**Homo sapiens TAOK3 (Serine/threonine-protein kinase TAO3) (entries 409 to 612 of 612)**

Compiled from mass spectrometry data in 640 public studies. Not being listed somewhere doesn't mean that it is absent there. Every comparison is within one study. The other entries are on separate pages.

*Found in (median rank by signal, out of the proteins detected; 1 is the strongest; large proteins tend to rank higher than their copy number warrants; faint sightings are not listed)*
- NCI-H1975 cells | no. 4400 of 7900 (1 study)
- CD4+ CAR-T cells | no. 3600 of 5100 (1 study)
- HEK293 cells | no. 4400 of 7700 (12 studies, middle half 3900 to 4800)
- pericytes (Homo sapiens with Severe acute respiratory syndrome coronavirus 2) | no. 4000 of 6500 (1 study)
- myocardium | no. 3900 of 6000 (1 study)
- HAP1 cells | no. 4300 of 7200 (7 studies, 2200 to 5900)
- A673 cells | no. 4000 of 6300 (1 study)
- bone marrow mesenchymal stromal cells | no. 3800 of 5800 (1 study)
- ovarian tumor | no. 4300 of 7300 (3 studies, 3700 to 5000)
- organotypic epidermis | no. 4100 of 6700 (1 study)
- NB1 cells | no. 4600 of 8300 (2 studies, 3300 to 6000)
- LPS141 cells | no. 4200 of 6600 (1 study)
- iPSC-derived astrocytes | no. 4200 of 6900 (3 studies, 3100 to 4700)
- SH-SY5Y cells | no. 4800 of 8700 (7 studies, 2900 to 5900)
- kidney cortex | no. 4000 of 6200 (1 study)
- RKO cells | no. 4400 of 7300 (3 studies, 3800 to 4700)
- HEK293T cells | no. 4500 of 7600 (9 studies, middle half 3600 to 4900)
- trophectoderm-like cells | no. 4800 of 8600 (1 study)
- iPSC-derived astrocytes (Homo sapiens with JC polyomavirus) | no. 4500 of 7600 (1 study)
- iPSC-derived endothelial cells | no. 4300 of 6700 (1 study)
- soleus muscle | no. 4000 of 5800 (1 study)
- synovial fibroblasts | no. 4000 of 6000 (1 study)
- prostate cancer organoids | no. 4400 of 7100 (1 study)
- BT-549 cells | no. 4400 of 7000 (1 study)
- RCC4 cells | no. 4200 of 6300 (1 study)
- glioma stem cells | no. 4900 of 8500 (2 studies, 4500 to 5300)
- retinal pigment epithelium | no. 4500 of 7100 (1 study)
- induced pluripotent stem cells | no. 4800 of 8000 (3 studies, 3300 to 5800)
- umbilical vein endothelial cells | no. 4400 of 6500 (1 study)
- medulloblastoma | no. 4800 of 7700 (2 studies, 4500 to 5100)
- NCI-H2030 cells | no. 4300 of 6200 (1 study)
- fibroblasts (Homo sapiens with Human betaherpesvirus 5) | no. 4600 of 6900 (1 study)
- SaOS-2 cells | no. 4600 of 7000 (1 study)
- gastric cancer cell lines | no. 4800 of 7500 (1 study)
- thoracic aorta | no. 4600 of 6800 (1 study)
- prostate cancer cells | no. 5000 of 8400 (2 studies, 4600 to 5500)
- U2OS cells | no. 4900 of 7700 (4 studies, 3800 to 5400)
- Huh7 cells (Homo sapiens with MERS coronavirus) | no. 4600 of 6900 (1 study)
- LP-1 cells | no. 5100 of 8100 (1 study)
- medulloblastoma tumor | no. 5200 of 8300 (1 study)
- SW620 cells | no. 4800 of 7200 (1 study)
- HCT116 cells | no. 4700 of 6700 (9 studies, middle half 3900 to 5000)
- SNU-C5 cells (Homo sapiens with Escherichia coli) | no. 5500 of 9100 (1 study)
- foreskin fibroblasts | no. 4900 of 7200 (1 study)
- SNU-C5 cells | no. 5200 of 8000 (1 study)
- embryoid bodies | no. 5800 of 9500 (1 study)
- IMR-90 cells | no. 5200 of 7500 (1 study)
- SK-MEL-147 cells | no. 5400 of 8000 (1 study)
- embryonic stem cells | no. 5800 of 9000 (1 study)
- T-REx-293 cells | no. 6000 of 8900 (1 study)

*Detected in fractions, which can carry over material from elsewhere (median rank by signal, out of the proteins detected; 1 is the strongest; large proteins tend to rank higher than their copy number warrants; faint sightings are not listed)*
- PC-3 cells, extracellular vesicles | no. 160 of 3600 (1 study)
- KBM-7 cells, chromatin | no. 280 of 3200 (1 study)
- plasma cells, cell surface | no. 340 of 3500 (1 study)
- LNCaP cells, extracellular vesicles | no. 360 of 3800 (1 study)
- fibroblasts, organelles | no. 550 of 6700 (1 study)
- fibroblasts, organelles (Homo sapiens with Murine respirovirus) | no. 560 of 6700 (1 study)
- MDS-L cells, nucleus | no. 440 of 2400 (1 study)
- PLB-985 cells, extracellular vesicles (Homo sapiens with Aspergillus fumigatus) | no. 360 of 1500 (1 study)
- MCF10A cells, extracellular vesicles | no. 420 of 2100 (1 study)
- PLB-985 cells, extracellular vesicles | no. 370 of 1500 (1 study)
- amniotic fluid, extracellular vesicles | no. 560 of 3400 (1 study)
- MCF7 cells, membrane and organelle fraction | no. 410 of 1800 (1 study)
- Jurkat cells, extracellular vesicles | no. 620 of 4100 (2 studies, 470 to 760)
- seminal plasma, extracellular vesicles | no. 480 of 2200 (1 study)
- SUP-B15 cells, cell surface | no. 510 of 2300 (1 study)
- nasal epithelial cells, mucus | no. 790 of 4000 (1 study)
- metastatic melanoma tissue, extracellular vesicles | no. 980 of 6000 (1 study)
- MOLM-13 cells, mitochondria | no. 610 of 2100 (1 study)
- bronchial epithelial cells, mucus | no. 860 of 4000 (1 study)
- fibroblasts, nucleus | no. 1300 of 6600 (1 study)
- K562 cells, lysosomal insoluble fraction | no. 990 of 3600 (1 study)
- fibroblasts, nucleus (Homo sapiens with Murine respirovirus) | no. 1400 of 6600 (1 study)
- HEK293T cells, extracellular vesicles | no. 1100 of 4200 (1 study)
- LAPC-4 cells, extracellular vesicles | no. 1500 of 5600 (1 study)
- K562 cells, NP-40-soluble fraction | no. 1500 of 5400 (1 study)

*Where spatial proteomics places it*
- plasma membrane | U2OS cells, HEK293 cells, SGBS preadipocytes, iNeurons
- cytosol | NCI-H727 cells, HFFF2 cells, SGBS adipocytes
- cytosol, including cytoskeleton | HCC827 cells, NCI-H322 cells

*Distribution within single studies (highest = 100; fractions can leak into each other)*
- pleura cancer cell lines 100, haematopoietic and lymphoid cancer cell lines 71, pancreas cancer cell lines 62, thyroid cancer cells 60, down to endometrium cancer cell lines 26
- HCC1937 cells 100, HCC1569 cells 89, MCF7 cells 79, HCC70 cells 71, down to HCC1187 cells 44
- HCC1143 cells 100, HCC38 cells 77, HCC1419 cells 66, T47D cells 64, down to CAL-51 cells 31
- HCC1937 cells 100, MDA-MB-468 cells 72, MDA-MB-231 cells 59, MDA-MB-453 cells 57, down to HCC2157 cells 35
- Kupffer cells 100, liver sinusoidal endothelial cells 43, hepatic stellate cells 25, hepatocytes 12
- foreskin fibroblasts 100, embryonic stem cells 44, embryoid bodies 39
- foreskin fibroblasts 100, embryoid bodies 59, embryonic stem cells 43
- SUP-B15 cells cell surface 100, TOM-1 cells cell surface 22, SEM cells cell surface 14, KOPN-8 cells cell surface 10, down to BEL-1 cells cell surface 1
- ME-1 cells 100, Kasumi-1 cells 96, MM6 cells 59, MV4-11 cells 56, down to SKM-1 cells 17
- SK-MEL-1 cells 100, SH-4 cells 95, G-361 cells 87, A375 cells 75, down to SK-MEL-3 cells 43
- SU.86.86 cells 100, TT cells 66, KYSE-270 cells 53, COR-L24 cells 35
- fractions of trophectoderm stem cells: extracellular vesicles 100, nanovesicles 49, whole 24
- Jurkat cells 100, SK-N-AS cells 54, CAL-33 cells 49, HEK293T cells 16
- stromal vascular fraction 100, white adipose tissue 52, adipocytes 48
- RPE1 cells 100, HEK293T cells 52, HCT116 cells 51, U2OS cells 42
- HuH-1 cells 100, PLC/PRF/5 cells 97, SNU-387 cells 62, HLF cells 39, down to SNU-182 cells 5
- Jurkat cells 100, MCF7 cells 100, K562 cells 95, BLM cells 66, down to SK-MEL-147 cells 23
- AsPC-1 cells 100, SW1990 cells 49, Panc 10.05 cells 34, PANC-1 cells 21, down to MIA PaCa-2 cells 6
- LNCaP cells 100, K562 cells 89, A549 cells 56, Jurkat cells 48, down to RKO cells 10
- HuH-1 cells 100, PLC/PRF/5 cells 96, SNU-387 cells 61, HLF cells 39, down to SNU-182 cells 5
- IGROV1 cells 100, A2780 cells 94, ES-2 cells 91, CaOV3 cells 54, down to JHOC-5 cells 27
- NOMO-1 cells 100, MOLM-16 cells 78, K562 cells 45
- fractions of HEK293T cells: REEP5-positive ER membrane vesicles 100, microsomes 47, whole 35
- fractions of MDA-MB-231 cells: small extracellular vesicles 100, motile vesicles 86, blebbisomes 70, large extracellular vesicles 46

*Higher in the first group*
- SARS-CoV-2 infection (24 h) vs mock [human Calu-3 cells]: 1.7-fold (n=3)
- differentiated cells vs stem cells [differentiated epithelial cells of human colon organoids grown in vitro vs stem cells of human colon organoids grown in vitro]: 1.7-fold (n=3)
- cortical organoids (IDMA medium) vs undifferentiated iPSCs [10-week cortical organoids differentiated from human induced pluripotent stem cells vs human induced pluripotent stem cells (UCLiOO017-A-1 line)]: 1.5-fold (n=3)
- embryoid body differentiation vs undifferentiated stem cells [embryoid bodies differentiated from human HS980 embryonic stem cells vs human HS980 embryonic stem cells]: 1.3-fold (n=3)
- doxycycline-induced EWSR1-FLI1 knockdown vs untreated [human EW-7 Ewing sarcoma cells with doxycycline-inducible EWSR1-FLI1 shRNA]: 1.9-fold (n=3)
- neoplastic parenchyma vs histologically healthy acinar parenchyma [microdissected parenchymal regions of pancreas from pancreatic ductal adenocarcinoma patients]: 1.7-fold (n=9)
- cerebral amyloid angiopathy vs non-demented controls (Braak 0-3) [frontal cortex tissue homogenates from human donors]: 1.7-fold (n=5)
- TSPAN2 overexpression vs CD63 overexpression [extracellular vesicles from human HEK-293T cells]: 2.2-fold (n=3)
- PSTK knockout vs wild type [human HT-1080 cells]: 1.6-fold (n=5)
- PSTK knockout vs wild type, both treated with BSO [human HT-1080 cells]: 1.7-fold (n=5)
- day 17 of differentiation vs day 0 [human induced pluripotent stem cells differentiated into keratinocytes in culture]: 5.4-fold (n=5)
- day 7 of neuronal differentiation vs undifferentiated iPSCs [human KOLF2.1J iPSCs differentiated into neurons in culture]: 2.7-fold (n=5)
- day 10 of neuronal differentiation vs undifferentiated iPSCs [human KOLF2.1J iPSCs differentiated into neurons in culture]: 3.1-fold (n=5)
- day 14 of neuronal differentiation vs undifferentiated iPSCs [human KOLF2.1J iPSCs differentiated into neurons in culture]: 3.1-fold (n=5)
- day 21 of neuronal differentiation vs undifferentiated iPSCs [human KOLF2.1J iPSCs differentiated into neurons in culture]: 3.4-fold (n=5)
- day 28 of neuronal differentiation vs undifferentiated iPSCs [human KOLF2.1J iPSCs differentiated into neurons in culture]: 3.8-fold (n=5)
- day 4 of differentiation vs day 0 iPSCs [human Ff-I01 iPSCs differentiated into hepatocyte-like cells in 2D culture]: 1.7-fold (n=2)
- day 9 of differentiation vs day 0 iPSCs [human Ff-I01 iPSCs differentiated into hepatocyte-like cells in 2D culture]: 1.9-fold (n=3)
- day 11 of differentiation vs day 0 iPSCs [human Ff-I01 iPSCs differentiated into hepatocyte-like cells in 2D culture]: 2.2-fold (n=3)
- day 13 of differentiation vs day 0 iPSCs [human Ff-I01 iPSCs differentiated into hepatocyte-like cells in 2D culture]: 2.6-fold (n=3); this study has 2 more such comparisons
- basal-out suspension culture vs Matrigel culture, both in differentiation medium for 6 days [human jejunal enteroids derived from adult stem cells]: 1.8-fold (n=4)
- apical-out suspension culture vs Matrigel culture, both in differentiation medium for 6 days [human jejunal enteroids derived from adult stem cells]: 3.1-fold (n=4)
- hepatocellular carcinoma tumor vs adjacent non-tumor tissue [liver tissue from patients with hepatocellular carcinoma]: 2.6-fold (n=124)
- lymphocyte-rich hepatocellular carcinoma vs adjacent normal tissue [formalin-fixed paraffin-embedded liver tissue from patients with hepatocellular carcinoma]: 3.3-fold (n=13)
- severe alcohol-related hepatitis vs healthy liver [RIPA-insoluble protein fraction of human liver tissue]: 1.9-fold (n=11)
- LNCaP prostate cancer cells vs benign RWPE-1 cells, both in MEM [human LNCaP prostate cancer cells vs human RWPE-1 benign prostate epithelial cells]: 1.8-fold (n=3)
- long-term estrogen-deprived (LTED) vs parental, both serum-starved and unstimulated [human MCF7 breast cancer cells]: 1.8-fold (n=3)
- tamoxifen-resistant (TAMR) vs parental, both serum-starved and unstimulated [human MCF7 breast cancer cells]: 2.3-fold (n=3)
- long-term estrogen-deprived (LTED) cells in their own estrogen-free medium vs parental cells in normal medium [human MCF7 breast cancer cells]: 2.1-fold (n=3)
- tamoxifen-resistant (TAMR) cells with 4-hydroxytamoxifen vs parental cells in normal medium [human MCF7 breast cancer cells]: 2.1-fold (n=3)
- long-term estrogen deprivation vs parental regular medium [human MCF7 breast cancer cells]: 2-fold (n=3)
- doxycycline-induced EWSR1-FLI1 knockdown vs untreated [human MHH-ES-1 Ewing sarcoma cells with doxycycline-inducible EWSR1-FLI1 shRNA]: 1.8-fold (n=3)
- RMC-7977 (168 h) vs DMSO [human PANC-1 pancreatic cancer cells]: 1.7-fold (n=3)
- day 59 duct-like organoids vs day 13 pancreatic progenitors [pancreatic cells differentiated in vitro from human embryonic stem cell line HUES8]: 2.2-fold (n=3)
- doxycycline-induced EWSR1-FLI1 knockdown vs untreated [human RD-ES Ewing sarcoma cells with doxycycline-inducible EWSR1-FLI1 shRNA]: 1.6-fold (n=3)
- day 3 vs day 0 of neuronal induction, 2D culture [human ReNcell neural stem cells differentiated into neurons]: 2.3-fold (n=2)
- day 8 vs day 0 of neuronal induction, 2D culture [human ReNcell neural stem cells differentiated into neurons]: 3.8-fold (n=2)
- day 18 vs day 0 of neuronal induction, 2D culture [human ReNcell neural stem cells differentiated into neurons]: 3.3-fold (n=2)
- day 3 vs day 0 of neuronal induction, 3D culture [human ReNcell neural stem cells differentiated into neurons]: 1.8-fold (n=2); this study has 2 more such comparisons
- enlarged cells vs contact-inhibited cells, both in palbociclib for 6 days [human RPE1 cells arrested in G1 with palbociclib]: 1.6-fold (n=3)
- FT671 vs DMSO, undifferentiated [human SH-SY5Y neuroblastoma cells]: 2.8-fold (n=3)
- day 90 vs day 60 [intact dorsal forebrain-enriched telencephalic organoids grown from human H9 embryonic stem cells]: 1.4-fold (n=3)
- TNF plus cycloheximide (4 h) vs before treatment [culture supernatant of human THP-1 cells]: 3-fold (n=4)

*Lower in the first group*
- 22Rv1 prostate cancer cells vs benign RWPE-1 cells, both in MEM [human 22Rv1 prostate cancer cells vs human RWPE-1 benign prostate epithelial cells]: 1.9-fold (n=3)
- osteogenic induction for 14 days vs growth medium (day 0), mock control cells [human ASC/TERT1 adipose-derived mesenchymal stem cells carrying an empty vector]: 1.5-fold (n=3)
- osteogenic induction for 14 days vs growth medium (day 0), control shRNA cells [human ASC/TERT1 adipose-derived mesenchymal stem cells carrying a control shRNA vector]: 1.6-fold (n=3)
- EBV infection (2 days) vs uninfected [primary B cells isolated from human peripheral blood and cultured]: 1.3-fold (n=3)
- EBV infection (4 days) vs uninfected [primary B cells isolated from human peripheral blood and cultured]: 1.4-fold (n=3)
- embryoid bodies vs iPSCs [embryoid bodies differentiated from human hi12 iPSCs vs human hi12 induced pluripotent stem cells]: 2.4-fold (n=3)
- AAV5 triple transfection (72 h) vs mock transfection [human FreeStyle 293-F (HEK293) suspension cells]: 1.6-fold (n=3)
- vaccinia virus infection (18 h) vs mock [human HFFF-TERT fibroblasts, cell-surface glycoprotein enrichment]: 1.9-fold (n=2)
- DMAG-17 (3 days) vs untreated [proliferative early-passage human IMR90 lung fibroblasts]: 1.9-fold (n=3)
- day 1 vs day 0 of neuronal differentiation [H9 human embryonic stem cells differentiating into induced neurons by NGN2 induction]: 1.5-fold (n=2)
- day 6 vs day 0 of neuronal differentiation [H9 human embryonic stem cells differentiating into induced neurons by NGN2 induction]: 1.3-fold (n=2)
- day 8 vs day 0 of neuronal differentiation [H9 human embryonic stem cells differentiating into induced neurons by NGN2 induction]: 2.2-fold (n=2)
- day 10 vs day 0 of neuronal differentiation [H9 human embryonic stem cells differentiating into induced neurons by NGN2 induction]: 1.8-fold (n=2)
- day 12 vs day 0 of neuronal differentiation [H9 human embryonic stem cells differentiating into induced neurons by NGN2 induction]: 1.4-fold (n=2)
- iPSC 201B7 vs parental dermal fibroblasts [human induced pluripotent stem cells 201B7 vs human dermal fibroblasts HDF1388 in culture]: 4.8-fold (n=3)
- JC polyomavirus infection (day 21) vs mock infection [small extracellular vesicles from the supernatant of human iPSC-derived astrocytes]: 2.6-fold (n=4)
- chronic BRAF-inhibitor resistant vs parental, both DMSO-treated [human K029A melanoma cells]: 2.1-fold (n=3)
- ATP6V1E1 knockdown vs non-targeting control [lysosomes isolated by Lyso-IP from human K562 CRISPRi cells (total lysosomal extract)]: 1.9-fold (n=3)
- imatinib-resistant ImR vs parental K562, both drug-free [human K562 chronic myeloid leukemia cells and their imatinib-resistant derivative ImR]: 1.4-fold (n=4)
- 500 nM brequinar (7 days) vs DMSO [human PaTu-8902 pancreatic cancer cells]: 1.4-fold (n=3)
- 5 uM brequinar (7 days) vs DMSO [human PaTu-8902 pancreatic cancer cells]: 1.5-fold (n=3)
- PC3 prostate cancer cells vs benign RWPE-1 cells, both in MEM [human PC3 prostate cancer cells vs human RWPE-1 benign prostate epithelial cells]: 1.7-fold (n=3)
- VZV infection (22 h) vs uninfected [human SK-N-BE2 neuroblastoma cells]: quantified only in uninfected (n=4)
- VZV infection (30 h) vs uninfected [human SK-N-BE2 neuroblastoma cells]: quantified only in uninfected (n=4)

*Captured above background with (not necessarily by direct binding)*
- PPAT antibody vs IgG control [PPAT co-immunoprecipitations from human MTHFD1 K56R cells vs IgG co-immunoprecipitations from human MTHFD1 K56R cells]: quantified only in PPAT IP, NUDT5 WT (n=3)
- K57A-Rlig1 pull-down vs bead control, unstressed cells [pull-downs with recombinant K57A-Rlig1 from lysates of human HEK293 Rlig1-knockout cells vs pull-downs with beads alone from lysates of human HEK293 Rlig1-knockout cells]: quantified only in K57A-Rlig1 (n=3)
- BioID-Myc-EYA4 pull-down vs BioID-Myc alone [streptavidin pull-downs of biotinylated proteins from human HEK293T cells expressing BioID-Myc constructs]: 3.6-fold (n=4)
- EV RNA-tagged pull-down vs control, 3 h co-incubation [RNA-binding protein pull-downs from human Jurkat T cells co-incubated with EVs from RBE cells]: quantified only in EV RNA 3 h (n=3)
- EV RNA-tagged pull-down vs control, 5 h co-incubation [RNA-binding protein pull-downs from human Jurkat T cells co-incubated with EVs from RBE cells]: quantified only in EV RNA 5 h (n=3)
- miniTurbo-mCherry-p62 proximity labelling vs mCherry-p62 without miniTurbo [streptavidin pull-downs of biotinylated proteins from human RPE1 cells stably expressing mCherry-p62]: 2.5-fold (n=4)

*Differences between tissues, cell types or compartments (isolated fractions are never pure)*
- late vs early endosomes, infected without amphotericin B [Homo sapiens A549 cells]: 1.7-fold lower (n=3)
- primary adipocytes vs stromal vascular fraction [Homo sapiens]: 1.9-fold lower (n=7)
- immune-enriched vs tumor-enriched cellular neighborhood [archival FFPE triple-negative breast cancer tissue, laser-microdissected cellular neighborhoods]: 1.7-fold higher (n=4)
- foreskin fibroblasts vs H9 embryonic stem cells [Homo sapiens]: 2.3-fold higher (n=3)
- foreskin fibroblasts vs HS980 embryonic stem cells [Homo sapiens]: 2.3-fold higher (n=3)
- HLE cells vs PH5CH hepatocytes [Homo sapiens]: 1.8-fold higher (n=3)
- 30,000 g pellet vs 10,000 g pellet [extracellular vesicles from conditioned medium of human Jurkat cells]: 1.9-fold higher (n=3)
- 100,000 g pellet vs 10,000 g pellet [extracellular vesicles from conditioned medium of human Jurkat cells]: 4.8-fold higher (n=3)
- KURAMOCHI vs NIHOVCAR3 cells [Homo sapiens]: quantified only in NIHOVCAR3 (n=6)
- KURAMOCHI vs CAOV3 cells [Homo sapiens]: quantified only in CAOV3 (n=6)
- liver sinusoidal endothelial cells vs hepatocytes [Homo sapiens]: 3.4-fold higher (n=3)
- extracellular vesicles vs whole cell lysate [Homo sapiens trophectoderm stem cells]: 4.5-fold higher (n=6)
- whole adipose tissue vs stromal vascular fraction [Homo sapiens]: 1.7-fold lower (n=7)

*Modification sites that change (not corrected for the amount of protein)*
- S324 phosphorylation (Q9H2K8): HBSS starvation (1 h) vs fed DMEM [human A549 cells]: 2.4-fold higher (n=6)
- S324 phosphorylation (Q9H2K8): monkeypox virus infection (12 h) vs mock [human foreskin fibroblast HFF-1 cells]: 2-fold higher (n=5)
- S324 phosphorylation (Q9H2K8): monkeypox virus infection (24 h) vs mock [human foreskin fibroblast HFF-1 cells]: 4.4-fold higher (n=5)
- S324 phosphorylation (Q9H2K8): activation for 15 min vs unstimulated [human Jurkat T cells]: 1.6-fold higher (n=3)
- S324 phosphorylation (Q9H2K8): cisplatin for 24 h vs untreated, V5 control cells [human OVCAR5 ovarian cancer cells]: 4.6-fold higher (n=4)
- S324 phosphorylation (Q9H2K8): cisplatin for 24 h vs untreated, V5-CT45 cells [human OVCAR5 ovarian cancer cells]: 3.1-fold higher (n=4)
- S324 phosphorylation (Q9H2K8): 2 µM rosiglitazone vs solvent control [differentiated human SGBS adipocytes at day 12]: 2.2-fold higher (n=4)
- S324 phosphorylation (Q9H2K8): SCF (8 min) vs untreated [human skin-derived mast cells cultured from skin]: 1.9-fold higher (n=3)
- S324 phosphorylation (Q9H2K8): SCF (8 min) vs untreated [human skin-derived mast cells cultured from foreskin tissue]: 1.9-fold higher (n=3)
- S442 phosphorylation (Q9H2K8): activation for 6 h vs unstimulated [human Jurkat T cells]: 2-fold lower (n=3)
- S442 phosphorylation (Q9H2K8): lapatinib (24 h) vs DMSO [human OE19 oesophageal adenocarcinoma cells]: 1.7-fold higher (n=3)
- S442 phosphorylation (Q9H2K8): differentiated adipocytes (solvent) vs preadipocytes [differentiated human SGBS adipocytes at day 12 vs human SGBS preadipocytes]: 2.4-fold lower (n=4)
- S442 phosphorylation (Q9H2K8): lipid-tethered Siglec-9 glycopolypeptide vs vehicle, both with LPS for 5 min [CMAS knockout THP-1 macrophages stimulated with LPS]: 1.3-fold lower (n=3)
- S572 phosphorylation (Q9H2K8): 30 min anti-IgM stimulation vs unstimulated, both with DMSO solvent [human BL-2 Burkitt lymphoma cells]: 2.2-fold lower (n=2)
- T445 phosphorylation (Q9H2K8): USP7 inhibitor (4 h) vs untreated [human retinal pigment epithelial cells]: 1.6-fold higher (n=2)
- T445 phosphorylation (Q9H2K8): okadaic acid vs untreated [human retinal pigment epithelial cells]: 1.7-fold higher (n=3)